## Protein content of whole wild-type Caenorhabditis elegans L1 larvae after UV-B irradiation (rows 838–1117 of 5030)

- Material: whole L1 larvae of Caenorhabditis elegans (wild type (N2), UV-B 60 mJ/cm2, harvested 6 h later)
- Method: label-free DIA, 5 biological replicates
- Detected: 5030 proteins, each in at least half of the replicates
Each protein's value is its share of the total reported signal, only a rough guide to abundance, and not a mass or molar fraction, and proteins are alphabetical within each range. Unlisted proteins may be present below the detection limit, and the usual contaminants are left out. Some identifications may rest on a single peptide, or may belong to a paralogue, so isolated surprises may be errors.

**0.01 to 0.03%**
acin-1 (ACINus (Mammalian Apoptotic Chromatin condensation Inducer in the Nucleus) homolog) [P91156]; acs-11 (Fatty Acid CoA Synthetase family) [O16481]; agl-1 (AGL (Amylo-1,6-GLucosidase, 4-alpha-glucanotransferase) glycogen debranching enzyme) [O62334]; ain-2 (ALG-1 INteracting protein) [H2KY58]; alg-2 (Protein argonaute) [Q86B39]; alh-3 (10-formyltetrahydrofolate dehydrogenase) [G5ECV9]; alh-7 (ALdehyde deHydrogenase) [O02266]; aly-2 (Ref/ALY RNA export adaptor family) [O62183]; ama-1 (DNA-directed RNA polymerase II subunit RPB1) [P16356]; amph-1 (AMPHiphysin homolog) [Q21004]; argk-1 (ARGinine Kinase) [O45518]; arx-3 (ARp2/3 compleX component) [Q9U1R7]; arx-7 (Actin-related protein 2/3 complex subunit 5) [O61861]; asd-2 (RNA-binding protein asd-2) [G5EFF1]; atx-2 (Ataxin-2 homolog) [G5ED29]; B0334.5 (Phytoene synthase) [Q17477].
B0336.3 (C3H1-type domain-containing protein) [Q10954]; bbln-1 (Bublin coiled-coil protein) [Q18012]; bet-1 (Bromodomain-containing protein bet-1) [Q95Y80]; C14C10.5 (Proteasome activator complex subunit 4) [Q17971]; C15H9.4 (Transmembrane and coiled-coil domains protein 2) [Q18025]; C25H3.9 (NADH dehydrogenase [ubiquinone] 1 beta subcomplex subunit 5, mitochondrial) [H2KYV1]; C26B9.5 (Serine protease K12H4.7) [Q18198]; C29F7.1 (CHK kinase-like domain-containing protein) [O17620]; C35A5.8 (Exportin-7) [Q18476]; C36B1.14 (Cysteine-rich PDZ-binding protein) [Q3S1J0]; C39E9.8 (DUF19 domain-containing protein) [Q18541]; C43E11.9 (60S ribosome subunit biogenesis protein NIP7 homolog) [P91154]; C44C10.9 (Microtubule-associated protein Jupiter) [J7SEY1]; C47B2.2 (Phosphoribosyltransferase domain-containing protein) [Q9U3L5]; C49C8.5 (Fibrinogen C-terminal domain-containing protein) [Q18705]; C49H3.3 (UPF0642 protein YBL028C) [Q9GYQ6].
C50F2.3 (Pre-mRNA-splicing factor SYF1) [P91175]; C56A3.5 (Leucine-rich repeat-containing protein) [Q18877]; cas-1 (Adenylyl cyclase-associated protein) [Q95YA9]; cdc-5l (Cell Division Cycle related) [G5EFC4]; CELE_E04F6.9 (Periplasmic protein) [Q19064]; CELE_F07E5.5 (CCHC-type domain-containing protein) [P91223]; CELE_F08F8.7 (Ribulose-phosphate 3-epimerase) [Q95ZW2]; CELE_F10E7.5 (Ribosome assembly factor mrt4) [Q19302]; CELE_F14F9.4 (IBR domain-containing protein) [Q9GUC8]; CELE_F17A9.4 (NADH:flavin oxidoreductase/NADH oxidase N-terminal domain-containing protein) [O16214]; CELE_F19F10.9 (SNU (Yeast Small NUclear ribonucleoprotein associated) homolog) [O01524]; CELE_F20D1.9 (Mitochondrial glutamate carrier 1) [Q93540]; CELE_F21C10.7 (Ig-like domain-containing protein) [Q19663]; CELE_F22B5.4 (Cytochrome c oxidase subunit 4) [P90860]; CELE_F22B8.7 (MOSC domain-containing protein) [O45394]; CELE_F22D6.2 (AN1-type domain-containing protein) [Q19723].
CELE_F23B12.4 (ShKT domain-containing protein) [A8WHS3]; CELE_F32A11.1 (Mitochondrial import inner membrane translocase subunit Tim21) [O62198]; CELE_F32H2.10 (Integrator complex subunit 1 R4 domain-containing protein) [Q95QH1]; CELE_F35G12.12 (26S proteasome non-ATPase regulatory subunit 5) [Q20058]; CELE_F38A5.2 (TraB domain-containing protein) [H2KZA2]; CELE_F39B2.3 (15-oxoprostaglandin 13-reductase) [O45496]; CELE_F39H12.3 (RIIa domain-containing protein) [Q20199]; CELE_F40F8.11 (NADAR domain-containing protein) [Q0G828]; CELE_F42A10.6 (MD-2-related lipid-recognition domain-containing protein) [Q20311]; CELE_F43C9.2 (EF-hand domain-containing protein) [Q20358]; CELE_F46G11.1 (SF4 helicase domain-containing protein) [Q5WRT0]; CELE_F48E8.3 (fumarate reductase (NADH)) [Q09567]; CELE_F53F1.2 (NADP-dependent oxidoreductase domain-containing protein) [P91997]; CELE_F53F1.3 (NADP-dependent oxidoreductase domain-containing protein) [P91998]; CELE_F54D5.12 (D-2-hydroxyglutarate dehydrogenase, mitochondrial) [G5EE46]; CELE_F55G11.4 (CUB-like domain-containing protein) [G5EC22].
CELE_F56D5.3 (NADH:flavin oxidoreductase/NADH oxidase N-terminal domain-containing protein) [Q20883]; CELE_F58B3.6 (Interferon-related developmental regulator N-terminal domain-containing protein) [Q20965]; CELE_F59B1.10 (CHK kinase-like domain-containing protein) [Q8IA57]; CELE_F59E12.1 (Bromo domain-containing protein) [O01905]; CELE_H04M03.3 (DeHydrogenases, Short chain) [Q9TYR0]; CELE_H19N07.3 (MRG domain-containing protein) [O45625]; CELE_H34C03.2 (Ubiquitin carboxyl-terminal hydrolase) [Q9TYY8]; CELE_H34I24.2 (CUB domain-containing protein) [O76672]; CELE_K02B12.7 (ADP-ribosylation factor GTPase-activating protein 1) [P90904]; CELE_K07F5.15 (Leydig cell tumor 10 kDa protein homolog) [I7J4C6]; CELE_K09E2.3 (DUF1513 domain-containing protein) [Q21392]; CELE_R08E3.1 (EGF-like domain-containing protein) [Q21850]; CELE_R10H10.3 (CUB domain-containing protein) [Q21916]; CELE_R148.5 (PID domain-containing protein) [H2KZA6]; CELE_T02G5.3 (EF-hand domain-containing protein) [Q22107]; CELE_T03G6.3 (Ectonucleotide pyrophosphatase/phosphodiesterase family member 6) [Q22129].
CELE_T04A8.6 (RRM domain-containing protein) [Q22135]; CELE_T06E6.1 (WD repeat-containing protein 74) [O45757]; CELE_T09F3.2 (Carrier protein (C2)) [G5EEG6]; CELE_T10B5.3 (Small-subunit processome Utp12 domain-containing protein) [O76407]; CELE_T12D8.10 (BolA family protein) [Q69ZI6]; CELE_T19B10.2 (DUF19 domain-containing protein) [Q22562]; CELE_T23G11.7 (Vacuolar protein sorting-associated protein VTA1 homolog) [O45812]; CELE_T24A6.7 (NADAR domain-containing protein) [O61936]; CELE_T25G3.3 (60S ribosomal export protein NMD3) [Q22792]; CELE_T28A11.2 (T20D4.11-like domain-containing protein) [A5HU97]; CELE_T28D6.6 (Developmentally-regulated GTP-binding protein 1) [G5EGL2]; CELE_T28H10.3 (legumain) [G5EBF4]; CELE_W01F3.2 (Uncharacterized protein) [O62390]; CELE_W02G9.3 (THUMP domain-containing protein) [O61900]; CELE_W04B5.3 (Galectin) [Q9UA61]; CELE_W05B5.1 (Uncharacterized protein) [F5GUG6].
CELE_W05H12.1 (Activin_recp domain-containing protein) [G5EG41]; CELE_Y10G11A.1 (5'-nucleotidase) [Q95ZJ9]; CELE_Y111B2A.12 (WD_REPEATS_REGION domain-containing protein) [E0R7L2]; CELE_Y16B4A.2 (Carboxypeptidase) [K8ESM2]; CELE_Y23H5B.5 (U3 small nucleolar RNA-associated protein 15 homolog) [Q9N477]; CELE_Y25C1A.13 (Delta(3,5)-Delta(2,4)-dienoyl-CoA isomerase, mitochondrial) [Q9TYL2]; CELE_Y37A1B.7 (Apple domain-containing protein) [Q9XXG7]; CELE_Y37B11A.3 (Citrate transport protein) [Q9BKQ2]; CELE_Y47G6A.22 (DeHydrogenases, Short chain) [Q8MXS8]; CELE_Y48G10A.1 (S-formylglutathione hydrolase) [G5EF86]; CELE_Y48G8AL.5 (tRNA (cytosine(34)-C(5))-methyltransferase) [Q9BL15]; CELE_Y49F6B.2 (Fcf2 pre-rRNA processing C-terminal domain-containing protein) [Q9N4U1]; CELE_Y53H1B.2 (Slit-like 3 protein) [G5EDV7]; CELE_Y54E10BR.5 (Signal peptidase complex catalytic subunit SEC11) [Q9N3D0]; CELE_Y54F10AR.1 (Phosphatidylinositol transfer protein N-terminal domain-containing protein) [Q965T2]; CELE_Y54H5A.1 (Glutamate-rich WD repeat-containing protein 1) [Q9N393].
CELE_Y56A3A.7 (Homeobox protein cut-like) [A7DTF5]; CELE_Y65B4BL.1 (Domain of unknown function DB domain-containing protein) [H1ZUX7]; CELE_Y69A2AR.28 (PEST proteolytic signal-containing nuclear protein) [Q95XH0]; CELE_Y69A2AR.3 (NADH dehydrogenase [ubiquinone] flavoprotein 3, mitochondrial) [Q95XG6]; CELE_Y71G12B.10 (hydroxymethylglutaryl-CoA lyase) [Q95XN1]; CELE_Y71H2AM.13 (Carboxylesterase type B domain-containing protein) [Q9BL43]; CELE_Y71H2AM.15 (Actin interacting protein 3-like C-terminal domain-containing protein) [H2L0S5]; CELE_Y71H2AM.4 (NADH dehydrogenase [ubiquinone] 1 subunit C2) [Q9BL33]; CELE_Y76B12C.3 (Selenoprotein F) [Q9N4C6]; CELE_Y76B12C.6 (TPR_REGION domain-containing protein) [U4PBZ1]; CELE_Y94H6A.10 (Ulp1 protease family, C-terminal catalytic domain containing protein) [Q75MI6]; CELE_ZC262.7 (Kinesin motor domain-containing protein) [E9P841]; CELE_ZK1320.13 (Purkinje cell protein 4-like protein 1) [Q5FC82]; CELE_ZK1320.9 (Acetyl-CoA hydrolase) [Q09657]; CELE_ZK228.4 (N-acetyltransferase domain-containing protein) [A5Z2W6]; CELE_ZK742.4 (NADH:flavin oxidoreductase/NADH oxidase N-terminal domain-containing protein) [Q23091].
CELE_ZK809.3 (NADH dehydrogenase [ubiquinone] 1 beta subcomplex subunit 6) [Q23597]; cfim-1 (Cleavage Factor IM (CFIm) homolog) [Q93716]; chd-7 (Chromodomain and Helicase Domain protein) [O61845]; cir-1 (CIR (Transcription factor CBF1 Interacting coRepressor) homolog) [G5EBE3]; clec-17 (C-type LECtin) [O17741]; cls-2 (Protein CLASP-2) [P32744]; comt-3 (Catechol-O-MethylTransferase family) [Q965W3]; cpt-2 (Carnitine Palmitoyl Transferase) [G5ECS9]; cth-1 (CystaTHionine gamma lyase) [O45391]; cyh-1 (CYclin H) [Q9N4U0]; cyn-13 (Peptidyl-prolyl cis-trans isomerase E) [Q9U2S6]; cyn-15 (CYclophyliN) [Q9U1Q3]; cysl-3 (Cysteine synthase 3) [O01592]; daf-14 (Smad-related protein daf-14) [F5GUE5]; dao-2 (Dauer or Aging adult Overexpression) [Q86LS4]; dcap-1 (mRNA-decapping enzyme 1) [Q9N363].
dct-17 (DAF-16/FOXO Controlled, germline Tumor affecting) [Q52GY1]; ddx-23 (DEAD boX helicase homolog) [Q95QN2]; dhs-13 (DeHydrogenases, Short chain) [O16619]; dhs-24 (DeHydrogenases, Short chain) [Q9U1Y6]; dnc-1 (DyNactin Complex component) [Q23542]; dnj-16 (DNaJ domain (Prokaryotic heat shock protein)) [C1P627]; dnj-30 (DNaJ domain (Prokaryotic heat shock protein)) [Q95Y44]; dod-17 (Downstream Of DAF-16 (Regulated by DAF-16)) [O45667]; dod-24 (Downstream Of DAF-16 (Regulated by DAF-16)) [Q9XUH3]; dpf-4 (Dipeptidyl Peptidase Four (IV) family) [Q19086]; dpf-5 (Dipeptidyl Peptidase Four (IV) family) [Q9TYX1]; dpm-1 (Dolichol Phosphate Mannosyltransferase) [Q9TYJ7]; drp-1 (Dynamin-1-like protein drp-1) [Q8WQC9]; dsc-4 (Microsomal triglyceride transfer protein homolog) [G5ECG7]; eif-2bdelta (Eukaryotic Initiation Factor) [G5EFF9]; eif-3.I (Eukaryotic translation initiation factor 3 subunit I) [Q965S8].
elpc-2 (ELongator complex Protein Component) [Q9NEW7]; emb-4 (Intron-binding protein aquarius) [Q9U1Q7]; endu-2 (ENDonuclease, poly(U) specific) [Q9GYM9]; F40F8.1 (UMP-CMP kinase 2) [Q20230]; fasn-1 (Fatty Acid SyNthase) [P91871]; fmo-2 (Flavin-containing monooxygenase) [G5EBJ9]; glrx-22 (Glutaredoxin domain-containing protein) [Q3Y400]; glrx-5 (Glutaredoxin) [Q9XTU9]; grsp-4 (Glycine Rich Secreted Protein) [P91207]; gsa-1 (G protein, Subunit Alpha) [Q7KPV0]; gst-28 (Glutathione S-Transferase) [Q9NAB2]; haf-9 (HAlF transporter (PGP related)) [O44897]; ham-3 (SWI/SNF chromatin-remodeling accessory subunit 1) [Q09646]; hda-1 (Histone deacetylase 1) [O17695]; hgrs-1 (Hepatocyte Growth factor-Regulated TK Substrate (HRS) family) [Q17796]; hlh-30 (Helix-loop-helix protein 30) [H2KZZ2].
hpo-29 (N-alpha-acetyltransferase 16, NatA auxiliary subunit) [Q8WTL6]; hpo-31 (CCA tRNA nucleotidyltransferase 1, mitochondrial) [Q93795]; hpo-6 (CUB_2 domain-containing protein) [Q95Y17]; hum-4 (Heavy chain, Unconventional Myosin) [Q20456]; iffb-1 (Eukaryotic translation initiation factor eIF5B) [G5EGT7]; immp-2 (Inner Mitochondrial Membrane Protease) [Q9N371]; inx-13 (Innexin) [O44887]; irg-1 (Protein irg-1) [O16327]; istr-1 (Increased Sodium Tolerance Related) [G5ECX8]; itx-1 (InTestinal NeureXin-like) [H1ZUX6]; jmjd-1.2 (Lysine-specific demethylase 7 homolog) [Q9GYI0]; lbp-3 (Fatty acid-binding protein homolog 3) [Q20222]; lgc-34 (Ligand-Gated ion Channel) [O17274]; lin-24 (Immunoglobulin E-set) [E5QCG5]; marb-1 (Mitochondrial Associated RiBonuclease homolog) [Q20062]; mec-5 (MEC-5) [G5EFQ9].
mev-1 (Succinate dehydrogenase cytochrome b560 subunit, mitochondrial) [P41956]; mlst-8 (Mtor (MTOR) associated protein, LST8 homolog) [P91040]; mma-1 (Leucine-rich PPR motif-containing protein, mitochondrial) [Q17974]; mop-25.2 (MO25-like protein 2) [O18211]; mrck-1 (Serine/threonine-protein kinase mrck-1) [O01583]; mrpl-54 (Mitochondrial Ribosomal Protein, Large) [O17839]; mrps-35 (Mitochondrial Ribosomal Protein, Small) [Q9NEI6]; msra-1 (Methionine Sulfoxide Reductase A) [O02089]; nasp-1 (Protein NASP homolog 1) [Q17886]; nasp-2 (NASP (Human Nuclear Autoantigenic Sperm Protein) homolog) [O17687]; ncam-1 (NCAM (Neural cell adhesion molecule) homolog) [Q8MQ86]; ncx-3 (Na/Ca eXchangers) [G5ECW0]; nep-22 (NEPrilysin metallopeptidase family) [Q22763]; nkat-3 (Nematode Kynurenine AminoTransferase) [Q8MP09]; nmy-2 (Non-muscle MYosin) [G5EBY3]; npp-11 (Nuclear Pore complex Protein) [O01576].
npp-23 (Nuclear Pore complex Protein) [Q17872]; npp-4 (Nuclear Pore complex Protein) [Q9XWK3]; npp-8 (Nuclear Pore complex Protein) [Q95Y15]; nsy-4 (Neuronal SYmmetry) [Q9N419]; ogdh-2 (Probable 2-oxoadipate dehydrogenase complex component E1 homolog) [Q23629]; oig-3 (One IG domain) [Q9NAF4]; pbrm-1 (PolyBRoMo domain containing) [G5EEY5]; pcp-3 (Prolyl Carboxy Peptidase like) [O02252]; pcyt-1 (Putative choline-phosphate cytidylyltransferase) [P49583]; pdi-6 (Protein disulfide-isomerase A6 homolog) [Q11067]; pdxk-1 (Putative pyridoxal kinase) [O01824]; phf-5 (PHD finger-like domain-containing protein 5A) [G5EBY6]; pkc-1 (Protein kinase C-like 1B) [P34885]; pld-1 (PhosphoLipase D) [G5EDU3]; plrg-1 (PLeiotropic ReGulator (Vertebrate) homolog) [G5EEL2]; pqbp-1.1 (PQBP1 (Polyglutamine tract-binding neurodegeneration protein) homolog) [O16786].
pqn-27 (Prion-like-(Q/N-rich)-domain-bearing protein) [H2L2J5]; pqn-73 (Prion-like-(Q/N-rich)-domain-bearing protein) [B6VQ50]; prp-21 (Pre-RNA processing 21) [G5ECL3]; prp-6 (Yeast PRP (Splicing factor) related) [Q9GRZ2]; pud-1.2 (Protein Up-regulated in Daf-2(Gf)) [G5EET8]; puf-9 (PUF (Pumilio/FBF) domain-containing) [Q23191]; rab-6.1/rab-6.2 (Ras-related protein rab-6.1) [P34213]; ran-5 (Associated with RAN (Nuclear import/export) function) [Q21961]; rbd-1 (RBD (RNA binding domain) protein) [Q9XU67]; repo-1 (REversed POlarity in early embryos) [Q19335]; rnh-1.0 (ribonuclease H) [Q21024]; rnp-6 (Poly(U)-binding-splicing factor rnp-6) [Q9N3S4]; rpn-9 (Proteasome Regulatory Particle, Non-ATPase-like) [Q22253]; rpoa-49 (RNA POlymerase I (A) subunit) [Q95X83]; rsu-1 (Ras SUppressor homolog) [Q09497]; sdz-8 (SKN-1 Dependent Zygotic transcript) [P90780].
sec-24.1 (Yeast SEC homolog) [Q19371]; set-18 (Histone-lysine N-methyltransferase set-18) [Q8I4F7]; sna-2 (Small Nuclear RNA (snRNA) Associated protein) [Q94050]; snt-1 (Synaptotagmin-1) [P34693]; snx-1 (Sorting NeXin) [Q9GYJ9]; spp-13 (SaPosin-like Protein family) [O17387]; spp-4 (SaPosin-like Protein family) [Q22338]; sut-2 (Zinc finger CCCH domain-containing protein 14) [Q95XU6]; swd-2.2 (Set1 WD40 repeat protein homolog) [Q18403]; swsn-3 (SWI/SNF nucleosome remodeling complex component) [Q9BL39]; T22D1.3 (Inosine-5'-monophosphate dehydrogenase) [Q9GZH3]; T27A8.3 (Putative uncharacterized protein T27A8.3) [P50581]; taco-1 (Translational Activator of Cytochrome c Oxidase) [Q965T4]; tba-4 (Tubulin alpha chain) [G5EDD4]; tbca-1 (Tubulin-specific chaperone A) [Q95XR1]; tftc-5 (Transcription Factor ThreeC subunit (GTF3C homolog)) [Q22093].
tiar-1 (Cytotoxic granule-associated RNA binding protein tiar-1) [Q95QV8]; tsp-8 (Tetraspanin) [Q19983]; ttr-21 (TransThyretin-Related family domain) [O17776]; ttr-41 (TransThyretin-Related family domain) [Q86NH9]; ttr-47 (TransThyretin-Related family domain) [O61977]; ttr-7 (TransThyretin-Related family domain) [Q7YZH4]; tufm-2 (Mitochondrial elongation factor Tu homologue) [G5EDF5]; ubc-20 (UBiquitin Conjugating enzyme) [Q9TZ69]; ugt-19 (UDP-GlucuronosylTransferase) [Q9TYY5]; ugt-28 (UDP-GlucuronosylTransferase) [P91038]; ugt-47 (Putative UDP-glucuronosyltransferase ugt-47) [Q21706]; unc-25 (Glutamate decarboxylase) [Q8I4E0]; unc-73 (Guanine nucleotide exchange factor UNC-73A) [O61528]; vha-6 (V-type proton ATPase 116 kDa subunit a 3) [G5EGP4]; vps-60 (Related to yeast Vacuolar Protein Sorting factor) [O16458]; W03F9.1 (Zinc finger protein ZPR1 homolog) [O16999].
xhd-1 (xanthine dehydrogenase) [O17892]; xpo-2 (EXPOrtin (Nuclear export receptor)) [Q965V4]; Y43F8C.13 (Nucleoside hydrolase) [Q9XWN7]; Y45G12B.3 (L-2-hydroxyglutarate dehydrogenase, mitochondrial) [Q9N4Z0]; ZC412.3 (Uncharacterized protein ZC412.3) [Q23307]; zig-11 (2 (Zwei) IG domain protein) [Q9BPN5]; zig-12 (2 (Zwei) IG domain protein) [Q21465]; zoo-1 (ZO-1 (Zonula Occludens tight junctional protein) Ortholog) [H1UBK9].